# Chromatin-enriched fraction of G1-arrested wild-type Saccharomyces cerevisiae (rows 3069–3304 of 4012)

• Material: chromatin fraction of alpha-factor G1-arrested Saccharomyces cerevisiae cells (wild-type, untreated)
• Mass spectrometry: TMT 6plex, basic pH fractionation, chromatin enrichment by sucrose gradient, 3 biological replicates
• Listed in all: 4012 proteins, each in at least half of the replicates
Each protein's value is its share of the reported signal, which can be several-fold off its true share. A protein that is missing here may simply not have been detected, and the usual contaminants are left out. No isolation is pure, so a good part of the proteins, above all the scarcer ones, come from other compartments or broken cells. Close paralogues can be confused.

FPR2 (Peptidyl-prolyl cis-trans isomerase FPR2): 28 ppm, usual location: endoplasmic reticulum; PSF1 (DNA replication complex GINS protein PSF1): 28 ppm, usual location: nucleus; NAR1 (Cytosolic Fe-S cluster assembly factor NAR1): 28 ppm, usual location: cytoplasm and nucleus; RPN10 (26S proteasome regulatory subunit RPN10): 28 ppm; CWC15 (Pre-mRNA-splicing factor CWC15): 28 ppm, usual location: nucleus; FSH3 (Family of serine hydrolases 3): 28 ppm; ATG26 (Sterol 3-beta-glucosyltransferase): 28 ppm, usual location: cytoplasm and membrane; REG1 (Resistance to glucose repression protein 1): 28 ppm, usual location: nucleus; ESC2 (Protein ESC2): 28 ppm, usual location: cytoplasm and nucleus; PLP1 (Phosducin-like protein 1): 28 ppm, usual location: cytoplasm.
GSY1 (Glycogen [starch] synthase isoform 1): 28 ppm; RIB3 (3,4-dihydroxy-2-butanone 4-phosphate synthase): 28 ppm, usual location: cytoplasm and nucleus; MET3 (Sulfate adenylyltransferase): 28 ppm, usual location: cytoplasm; IPK1 (Inositol-pentakisphosphate 2-kinase): 28 ppm, usual location: nucleus; MON1 (Vacuolar fusion protein MON1): 28 ppm, usual location: endosome and multivesicular body membrane; SDT1 (Suppressor of disruption of TFIIS): 28 ppm; ANR2 (Uncharacterized protein ANR2): 28 ppm, usual location: lipid droplet; GRX5 (Monothiol glutaredoxin-5, mitochondrial): 28 ppm, usual location: mitochondrion; SAP155 (SIT4-associating protein SAP155): 28 ppm, usual location: cytoplasm; HCS1 (DNA polymerase alpha-associated DNA helicase A): 28 ppm, usual location: cytoplasm and nucleus.
MRPS18 (Small ribosomal subunit protein uS11m): 28 ppm, usual location: mitochondrion; APM2 (Adaptin medium chain homolog APM2): 28 ppm, usual location: Golgi and early endosome membrane; RNA15 (mRNA 3'-end-processing protein RNA15): 28 ppm, usual location: nucleus; CTK2 (CTD kinase subunit beta): 28 ppm, usual location: nucleus and nucleolus; AFI1 (ARF3-interacting protein 1): 28 ppm, usual location: cytoplasm and perinuclear region; PHO2 (Regulatory protein PHO2): 28 ppm, usual location: nucleus; YML020W (Uncharacterized protein YML020W): 28 ppm; YDR444W (Putative lipase YDR444W): 28 ppm, usual location: cytoplasm; PKH3 (Serine/threonine-protein kinase PKH3): 28 ppm; PTC1 (Protein phosphatase 2C homolog 1): 28 ppm, usual location: peroxisome.
ALD3 (Aldehyde dehydrogenase [NAD(P)+] 2): 28 ppm, usual location: cytoplasm; RTC5 (Restriction of telomere capping protein 5): 28 ppm, usual location: cytoplasm; PZF1 (Transcription factor IIIA): 28 ppm, usual location: nucleus; QCR10 (Cytochrome b-c1 complex subunit 10, mitochondrial): 28 ppm, usual location: mitochondrion; GEM1 (Mitochondrial Rho GTPase 1): 27 ppm, usual location: mitochondrion; YDL086W (Putative carboxymethylenebutenolidase): 27 ppm; NIT2 (Deaminated glutathione amidase): 27 ppm, usual location: cytoplasm and mitochondrion; GCR1 (Glycolytic genes transcriptional activator GCR1): 27 ppm, usual location: nucleus; POP4 (RNases MRP/P 32.9 kDa subunit): 27 ppm, usual location: nucleus; COQ11 (MIOREX complex component 2): 27 ppm, usual location: mitochondrion.
YHR177W (Uncharacterized protein YHR177W): 27 ppm; SWD1 (COMPASS component SWD1): 27 ppm, usual location: nucleus and chromosome; ATG42 (Vacuolar serine-type carboxypeptidase ATG42): 27 ppm, usual location: vacuole; AGC1 (Mitochondrial aspartate-glutamate transporter AGC1): 27 ppm, usual location: mitochondrion; VPS9 (Vacuolar protein sorting-associated protein 9): 27 ppm, usual location: cytoplasm; RIB4 (6,7-dimethyl-8-ribityllumazine synthase): 27 ppm, usual location: mitochondrion; HOS1 (Histone deacetylase HOS1): 27 ppm, usual location: nucleus; COG2 (Conserved oligomeric Golgi complex subunit 2): 27 ppm, usual location: Golgi; YGL140C (Uncharacterized membrane protein YGL140C): 27 ppm, usual location: membrane; SER2 (Phosphoserine phosphatase): 27 ppm.
PTK1 (Serine/threonine-protein kinase PTK1/STK1): 27 ppm; DIA2 (Protein DIA2): 27 ppm, usual location: nucleus; GDS1 (Protein GDS1): 27 ppm; LTO1 (Protein LTO1): 27 ppm, usual location: nucleus; YLR363W-A (Uncharacterized protein YLR363W-A): 27 ppm, usual location: nucleus; AIM6 (Altered inheritance of mitochondria protein 6): 27 ppm; WHI4 (Protein WHI4): 27 ppm, usual location: cytoplasm; RTG1 (Retrograde regulation protein 1): 27 ppm, usual location: nucleus; SSA4 (Heat shock protein SSA4): 27 ppm, usual location: cytoplasm; KNS1 (Dual specificity protein kinase KNS1): 27 ppm.
EXO1 (Exodeoxyribonuclease 1): 27 ppm, usual location: nucleus; AIM36 (Altered inheritance of mitochondria protein 36, mitochondrial): 27 ppm, usual location: mitochondrion; XKS1 (Xylulose kinase): 27 ppm, usual location: cytoplasm; CUE4 (CUE domain-containing protein CUE4): 27 ppm, usual location: cytoplasm and endoplasmic reticulum; ALG12 (Dol-P-Man:Man(7)GlcNAc(2)-PP-Dol alpha-1,6-mannosyltransferase): 27 ppm, usual location: endoplasmic reticulum; YKL100C (Probable intramembrane protease YKL100C): 27 ppm, usual location: membrane and endoplasmic reticulum; PAC2 (Protein PAC2): 27 ppm, usual location: cytoplasm and cytoskeleton; YPR114W (Uncharacterized TLC domain-containing protein YPR114W): 27 ppm, usual location: endoplasmic reticulum; HMX1 (Heme-binding protein HMX1): 27 ppm, usual location: endoplasmic reticulum; AGP2 (General amino acid permease AGP2): 27 ppm, usual location: membrane.
VPH2 (Vacuolar ATPase assembly integral membrane protein VPH2): 26 ppm, usual location: endoplasmic reticulum; OTU2 (OTU domain-containing protein 2): 26 ppm; YOR238W (Uncharacterized protein YOR238W): 26 ppm, usual location: cytoplasm; RTS2 (Zinc finger protein RTS2): 26 ppm, usual location: nucleus; SNT2 (E3 ubiquitin-protein ligase SNT2): 26 ppm, usual location: cytoplasm and nucleus; YML082W (Putative cystathionine gamma-synthase YML082W): 26 ppm; OAF1 (Oleate-activated transcription factor 1): 26 ppm, usual location: nucleus; EFM3 (Protein-lysine N-methyltransferase EFM3): 26 ppm, usual location: cytoplasm; SIZ1 (E3 SUMO-protein ligase SIZ1): 26 ppm, usual location: cytoplasm and nucleus; VID22 (Vacuolar import and degradation protein 22): 26 ppm, usual location: cell membrane and nucleus.
MGT1 (Methylated-DNA--protein-cysteine methyltransferase): 26 ppm, usual location: nucleus; ALG6 (Dolichyl pyrophosphate Man9GlcNAc2 alpha-1,3-glucosyltransferase): 26 ppm, usual location: endoplasmic reticulum; EAR1 (Protein EAR1): 26 ppm, usual location: endosome membrane and vacuole; PDC5 (Pyruvate decarboxylase isozyme 2): 26 ppm, usual location: cytoplasm and nucleus; PLB2 (Lysophospholipase 2): 26 ppm, usual location: secreted and cell wall; PSD1 (Phosphatidylserine decarboxylase proenzyme 1, mitochondrial): 26 ppm, usual location: mitochondrion and lipid droplet; EMI1 (Early meiotic induction protein 1): 26 ppm; AIM39 (Altered inheritance of mitochondria protein 39, mitochondrial): 26 ppm, usual location: mitochondrion; DEP1 (Transcriptional regulatory protein DEP1): 26 ppm, usual location: cytoplasm and nucleus; MRP21 (Small ribosomal subunit protein bS21m): 26 ppm, usual location: mitochondrion.
ERP5 (Protein ERP5): 26 ppm, usual location: endoplasmic reticulum; EDC1 (Enhancer of mRNA-decapping protein 1): 26 ppm, usual location: cytoplasm; PPG1 (Serine/threonine-protein phosphatase PP2A-like PPG1): 26 ppm; JNM1 (Nuclear migration protein JNM1): 26 ppm, usual location: cytoplasm and cytoskeleton; BER1 (SRR1-like protein BER1): 26 ppm, usual location: cytoplasm and cytoskeleton; SSY5 (SPS-sensor serine protease component SSY5): 25 ppm, usual location: cell membrane; TEM1 (Protein TEM1): 25 ppm; SOL3 (6-phosphogluconolactonase 3): 25 ppm, usual location: cytoplasm and nucleus; ECT1 (Ethanolamine-phosphate cytidylyltransferase): 25 ppm, usual location: cytoplasm and nucleus; HST2 (NAD-dependent protein deacetylase HST2): 25 ppm, usual location: cytoplasm and nucleus.
IAH1 (Isoamyl acetate-hydrolyzing esterase): 25 ppm; RAD53 (Serine/threonine-protein kinase RAD53): 25 ppm, usual location: nucleus; SLX4 (Structure-specific endonuclease subunit SLX4): 25 ppm, usual location: nucleus and cytoplasm; QCR7 (Cytochrome b-c1 complex subunit 7, mitochondrial): 25 ppm, usual location: mitochondrion; RRT2 (Diphthine methyltransferase): 25 ppm, usual location: cytoplasm and endosome; VPS75 (Vacuolar protein sorting-associated protein 75): 25 ppm, usual location: nucleus; POP3 (Ribonucleases P/MRP protein subunit POP3): 25 ppm, usual location: nucleus; EFM2 (Protein-lysine N-methyltransferase EFM2): 25 ppm, usual location: cytoplasm; ARC19 (Actin-related protein 2/3 complex subunit 4): 25 ppm, usual location: cytoplasm and cytoskeleton; UBP5 (Ubiquitin carboxyl-terminal hydrolase 5): 25 ppm.
AFG1 (Protein AFG1): 25 ppm; YBL055C (Deoxyribonuclease Tat-D): 25 ppm, usual location: cytoplasm; PRP4 (U4/U6 small nuclear ribonucleoprotein PRP4): 25 ppm, usual location: nucleus; HST4 (NAD-dependent histone deacetylase HST4): 25 ppm, usual location: nucleus; TRM112 (Multifunctional methyltransferase subunit TRM112): 25 ppm, usual location: cytoplasm and nucleus; UTR4 (Enolase-phosphatase E1): 25 ppm, usual location: cytoplasm and nucleus; MTR2 (mRNA transport regulator MTR2): 25 ppm, usual location: nucleus; PCL2 (PHO85 cyclin-2): 25 ppm, usual location: cytoplasm and nucleus; YMR265C (Uncharacterized protein YMR265C): 25 ppm; MTR10 (mRNA transport regulator MTR10): 25 ppm, usual location: nucleus.
CAF120 (CCR4-NOT transcriptional complex subunit CAF120): 25 ppm, usual location: cytoplasm and nucleus; YDR132C (Uncharacterized protein YDR132C): 24 ppm, usual location: cytoplasm and nucleus; LDB19 (Protein LDB19): 24 ppm, usual location: cytoplasm and Golgi; HNT3 (Aprataxin-like protein): 24 ppm, usual location: nucleus and cytoplasm; KCC4 (Probable serine/threonine-protein kinase KCC4): 24 ppm, usual location: bud neck; ASA1 (ASTRA-associated protein 1): 24 ppm, usual location: nucleus; RGT1 (Glucose transport transcription regulator RGT1): 24 ppm, usual location: nucleus and cytoplasm; COX14 (Cytochrome c oxidase assembly protein COX14): 24 ppm, usual location: mitochondrion; INO2 (Protein INO2): 24 ppm, usual location: nucleus; NPR2 (Nitrogen permease regulator 2): 24 ppm, usual location: vacuole.
ZNG1 (Zinc-regulated GTPase metalloprotein activator 1): 24 ppm; PEX7 (Peroxisomal targeting signal 2 receptor): 24 ppm, usual location: cytoplasm and cytosol; SAY1 (Steryl acetyl hydrolase 1): 24 ppm, usual location: endoplasmic reticulum; ORM2 (Protein ORM2): 24 ppm, usual location: endoplasmic reticulum; COX12 (Cytochrome c oxidase subunit 12, mitochondrial): 24 ppm, usual location: mitochondrion; PHS1 (Very-long-chain (3R)-3-hydroxyacyl-CoA dehydratase PHS1): 24 ppm, usual location: endoplasmic reticulum and vacuole; CLN3 (G1/S-specific cyclin CLN3): 24 ppm; OKP1 (Inner kinetochore subunit OKP1): 24 ppm, usual location: nucleus and chromosome; SDH6 (Succinate dehydrogenase assembly factor 1, mitochondrial): 24 ppm, usual location: mitochondrion; PEP7 (Vacuolar segregation protein PEP7): 24 ppm, usual location: vacuole.
SCS22 (Vesicle-associated membrane protein-associated protein SCS22): 24 ppm, usual location: membrane; LYS20 (Homocitrate synthase, cytosolic isozyme): 24 ppm, usual location: cytoplasm; WWM1 (WW domain-containing protein WWM1): 24 ppm, usual location: cytoplasm and nucleus; RAD61 (Protein RAD61): 24 ppm, usual location: nucleus; LYS5 (L-aminoadipate-semialdehyde dehydrogenase-phosphopantetheinyl transferase): 24 ppm; UBC8 (Ubiquitin-conjugating enzyme E2-24 kDa): 24 ppm, usual location: cytoplasm; RPN13 (26S proteasome regulatory subunit RPN13): 24 ppm, usual location: cytoplasm and nucleus; SNF8 (Vacuolar-sorting protein SNF8): 24 ppm, usual location: cytoplasm and endosome membrane; YNR048W (Phospholipid-transporting ATPase accessory subunit CRF1): 24 ppm, usual location: Golgi; FZF1 (Zinc finger protein FZF1): 24 ppm, usual location: nucleus.
HIT1 (Protein HIT1): 24 ppm; YLR149C (Uncharacterized protein YLR149C): 23 ppm; PEX2 (Peroxisomal biogenesis factor 2): 23 ppm, usual location: peroxisome; PNC1 (Nicotinamidase): 23 ppm, usual location: cytoplasm and nucleus; CUP9 (Homeobox protein CUP9): 23 ppm, usual location: nucleus; CWC27 (Peptidyl-prolyl isomerase CWC27): 23 ppm, usual location: cytoplasm and nucleus; SYG1 (Protein SYG1): 23 ppm, usual location: cell membrane; CAB3 (Coenzyme A biosynthesis protein 3): 23 ppm, usual location: cytoplasm; PCC1 (EKC/KEOPS complex subunit PCC1): 23 ppm, usual location: nucleus and chromosome; ALK1 (Serine/threonine-protein kinase Haspin homolog ALK1): 23 ppm.
TMC1 (AN1-type zinc finger protein TMC1): 23 ppm, usual location: nucleus; ELG1 (Telomere length regulation protein ELG1): 23 ppm, usual location: nucleus and chromosome; NSL1 (Kinetochore-associated protein NSL1): 23 ppm, usual location: nucleus and chromosome; PRP38 (Pre-mRNA-splicing factor 38): 23 ppm, usual location: nucleus; IRC6 (Increased recombination centers protein 6): 23 ppm; RMD5 (E3 ubiquitin-protein ligase RMD5): 23 ppm, usual location: cytoplasm; ALT2 (Inactive alanine aminotransferase): 23 ppm, usual location: cytoplasm and nucleus; RFA3 (Replication factor A protein 3): 23 ppm, usual location: nucleus; CWH41 (Mannosyl-oligosaccharide glucosidase): 23 ppm, usual location: endoplasmic reticulum; BUD27 (Bud site selection protein 27): 23 ppm, usual location: cytoplasm.
SEF1 (Putative transcription factor SEF1): 23 ppm, usual location: nucleus; SED4 (Putative guanine nucleotide-exchange factor SED4): 23 ppm, usual location: endoplasmic reticulum and Golgi; PNT1 (Pentamidine resistance factor, mitochondrial): 23 ppm, usual location: mitochondrion; YPR084W (Uncharacterized protein YPR084W): 23 ppm; ISA1 (Iron-sulfur assembly protein 1): 23 ppm, usual location: mitochondrion; ATG9 (Autophagy-related protein 9): 23 ppm, usual location: preautophagosomal structure membrane and cytoplasmic vesicle membrane; VMA7 (V-type proton ATPase subunit F): 23 ppm, usual location: vacuole; ENA1 (Sodium/potassium exporting P-type ATPase 1): 23 ppm, usual location: cell membrane; GPI15 (Phosphatidylinositol N-acetylglucosaminyltransferase subunit GPI15): 23 ppm, usual location: membrane; YER010C (4-hydroxy-4-methyl-2-oxoglutarate aldolase): 23 ppm.
INP1 (Inheritance of peroxisomes protein 1): 23 ppm, usual location: peroxisome; ADP1 (Probable ATP-dependent permease): 23 ppm, usual location: endoplasmic reticulum; TAD2 (tRNA-specific adenosine deaminase subunit TAD2): 23 ppm, usual location: cytoplasm and nucleus; UBC13 (Ubiquitin-conjugating enzyme E2 13): 23 ppm; TPO4 (Polyamine transporter 4): 23 ppm, usual location: cell membrane; ADD37 (Alpha1-proteinase inhibitor-degradation deficient protein 37): 23 ppm, usual location: cytoplasm; SPC34 (DASH complex subunit SPC34): 23 ppm, usual location: nucleus and cytoplasm; MAD3 (Spindle assembly checkpoint component MAD3): 23 ppm, usual location: nucleus; ERG2 (C-8 sterol isomerase ERG2): 23 ppm, usual location: endoplasmic reticulum; NPP1 (Ectonucleotide pyrophosphatase/phosphodiesterase 1): 22 ppm, usual location: membrane.
URH1 (Uridine nucleosidase): 22 ppm, usual location: cytoplasm and nucleus; PTC5 ([Pyruvate dehydrogenase [acetyl-transferring]]-phosphatase 1, mitochondrial): 22 ppm, usual location: mitochondrion; OMA1 (Mitochondrial metalloendopeptidase OMA1): 22 ppm, usual location: mitochondrion; DUO1 (DASH complex subunit DUO1): 22 ppm, usual location: nucleus and cytoplasm; YBL029C-A (UPF0768 protein YBL029C-A): 22 ppm, usual location: cell membrane; TRS85 (Trafficking protein particle complex III-specific subunit 85): 22 ppm, usual location: preautophagosomal structure; SPT4 (Transcription elongation factor SPT4): 22 ppm, usual location: nucleus and chromosome; PEA2 (Protein PEA2): 22 ppm; AMS1 (Alpha-mannosidase): 22 ppm, usual location: vacuole; MDV1 (Mitochondrial division protein 1): 22 ppm, usual location: mitochondrion.
UGA2 (Succinate-semialdehyde dehydrogenase [NADP(+)]): 22 ppm, usual location: cytoplasm; APC5 (Anaphase-promoting complex subunit 5): 22 ppm, usual location: nucleus; PKP1 ([Pyruvate dehydrogenase (acetyl-transferring)] kinase 1, mitochondrial): 22 ppm, usual location: mitochondrion; AAD6 (Putative aryl-alcohol dehydrogenase AAD6): 22 ppm; LST7 (Protein LST7): 22 ppm; PBR1 (Uncharacterized oxidoreductase YNL181W): 22 ppm, usual location: endoplasmic reticulum; CSC1 (Calcium permeable stress-gated cation channel 1): 22 ppm, usual location: membrane; PGA2 (Processing of GAS1 and ALP protein 2): 22 ppm, usual location: endoplasmic reticulum and nucleus; MSC2 (Probable zinc transporter MSC2): 22 ppm, usual location: endoplasmic reticulum and nucleus; VHS2 (Protein VHS2): 22 ppm, usual location: cytoplasm.
ISM1 (Isoleucine--tRNA ligase, mitochondrial): 22 ppm, usual location: mitochondrion; HSP10 (10 kDa heat shock protein, mitochondrial): 22 ppm, usual location: mitochondrion; YNL193W (Uncharacterized protein YNL193W): 22 ppm; YOL075C (Uncharacterized ABC transporter ATP-binding protein/permease YOL075C): 22 ppm, usual location: membrane; YNL320W (Uncharacterized membrane protein YNL320W): 22 ppm, usual location: mitochondrion; NAS2 (Probable 26S proteasome regulatory subunit p27): 22 ppm; YLR407W (Uncharacterized protein YLR407W): 22 ppm, usual location: cytoplasm and cell cortex; BUD8 (Bud site selection protein 8): 22 ppm, usual location: cell membrane and bud tip; ADE8 (Phosphoribosylglycinamide formyltransferase): 22 ppm; APC2 (Anaphase-promoting complex subunit 2): 22 ppm, usual location: cytoplasm and nucleus.
DCD1 (Deoxycytidylate deaminase): 22 ppm; TMT1 (Trans-aconitate 3-methyltransferase): 22 ppm, usual location: cytoplasm; AFT1 (Iron-regulated transcriptional activator AFT1): 22 ppm, usual location: nucleus; SUI1 (Eukaryotic translation initiation factor eIF-1): 22 ppm; BIM1 (Protein BIM1): 22 ppm, usual location: cytoplasm and cytoskeleton; DUT1 (Deoxyuridine 5'-triphosphate nucleotidohydrolase): 22 ppm; NEL1 (GTPase-activating protein NEL1): 21 ppm, usual location: cytoplasm and nucleus; CTK3 (CTD kinase subunit gamma): 21 ppm, usual location: nucleus and nucleolus; CWC22 (Pre-mRNA-splicing factor CWC22): 21 ppm, usual location: cytoplasm and nucleus; GIM3 (Prefoldin subunit 4): 21 ppm.
SIR1 (Regulatory protein SIR1): 21 ppm, usual location: nucleus and chromosome; CPR4 (Peptidyl-prolyl cis-trans isomerase CPR4): 21 ppm, usual location: membrane; SHO1 (High osmolarity signaling protein SHO1): 21 ppm, usual location: cell membrane and bud; MIG1 (Regulatory protein MIG1): 21 ppm, usual location: nucleus; DAL82 (Protein DAL82): 21 ppm; DSS4 (Protein DSS4): 21 ppm.